== Triglycerides and cholesteryl esters in human subcutaneous fat: severe obesity versus lean ==

This comparison pits pooled abdominal subcutaneous fat from severely obese adults (BMI above 40) against a pool from lean adults (BMI below 25). Lipids were extracted by the Folch method, and most triacylglycerol was then depleted. Nonpolar species were then quantified by C30 reversed-phase LC-MS. Triacylglycerol is the main storage lipid of fat cells, and its fatty-acid makeup reflects both diet and the cells' own lipid synthesis.

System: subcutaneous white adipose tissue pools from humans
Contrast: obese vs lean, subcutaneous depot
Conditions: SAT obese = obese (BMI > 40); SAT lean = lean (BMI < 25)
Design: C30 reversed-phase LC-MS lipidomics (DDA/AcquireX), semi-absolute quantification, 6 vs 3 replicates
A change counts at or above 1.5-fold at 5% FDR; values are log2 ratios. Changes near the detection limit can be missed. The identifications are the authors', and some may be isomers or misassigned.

Of 161 compounds tested, 47 were higher and 4 lower in “SAT obese” than in “SAT lean”.

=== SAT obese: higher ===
TG 18:1_20:5_22:6: +3.3; TG 60:11: +2.5; TG 56:9: +2.1; TG 14:0_16:0_18:4: +2.0; TG 16:1_16:1_22:6: +1.9; TG 60:10: +1.8; TG 54:7: +1.8; TG 58:10: +1.8; TG 52:6: +1.6; TG 52:7: +1.6; TG 14:0_16:0_22:5: +1.6; TG 16:0_18:1_20:5: +1.6; TG 16:0_18:3_22:6: +1.5; TG 14:0_14:0_20:5: +1.5; TG 56:8: +1.5; TG 16:1_18:1_20:4: +1.5; TG 52:5: +1.4; TG 51:5: +1.4; TG 53:6: +1.4; TG 50:6: +1.3; TG 54:6: +1.3; TG 54:8: +1.3; TG 15:0_16:0_20:4: +1.3.
TG 56:7: +1.3; TG 16:0_16:0_20:4: +1.3; TG 58:9: +1.3; TG 14:0_16:0_17:1: +1.2; TG 14:1_18:2_18:3: +1.2; TG 50:5: +1.1; TG 4:0_14:0_16:0: +1.1; TG 48:5: +1.1; TG 53:5: +1.1; TG 40:0: +1.1; TG 56:6: +1.1; TG 15:0_18:1_22:6: +1.0; TG 50:4: +1.0; TG 55:6: +1.0; TG 54:5: +1.0; TG 51:4: +0.9; TG 48:4: +0.9; TG 16:0_16:1_17:1: +0.9; TG 53:4: +0.9; TG 51:3: +0.8; TG 49:4: +0.7; TG 44:1: +0.7; TG 16:0_16:0_16:2: +0.6.
TG 46:1: +0.6.

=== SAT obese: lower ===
CE 22:6: -2.3; CE 18:2: -1.6; CE 20:4: -1.4; TG 60:4: -1.0.

Most of the increases are in highly unsaturated triacylglycerols, many containing EPA (20:5), DHA (22:6) or arachidonate (20:4). The decreases are mostly cholesteryl esters, led by CE 22:6, CE 18:2 and CE 20:4. The replicates are repeat measurements of pools, not separate individuals, and the lean pool represents only a few donors, so differences between individuals could contribute to part of the difference.